**Small molecules in Bifidobacterium angulatum culture supernatant**

Bifidobacterium angulatum is a Gram-positive anaerobe found in the human gut. This strain was grown anaerobically in two rich peptone-based broths, reinforced clostridial medium and tryptic soy broth. The spent supernatant was cleaned up by solid-phase extraction and analysed by LC-MS/MS, and compounds were named by matching fragment spectra to reference libraries.

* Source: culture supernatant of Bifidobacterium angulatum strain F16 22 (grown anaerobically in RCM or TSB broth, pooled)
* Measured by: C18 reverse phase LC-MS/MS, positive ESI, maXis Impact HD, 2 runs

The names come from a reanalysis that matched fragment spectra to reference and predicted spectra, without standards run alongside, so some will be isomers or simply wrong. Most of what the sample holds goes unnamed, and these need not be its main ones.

* cyclo(Tyr-Pro) [found in 1 of 2 runs]
* Phe-C8:0 [found in 1 of 2 runs]

Two compound types remain: cyclo(Tyr-Pro), a cyclic dipeptide, and N-octanoyl phenylalanine, an N-acyl amino acid conjugate. Cyclic dipeptides can also arise from peptides in heat-sterilised media, so a bacterial origin is not certain.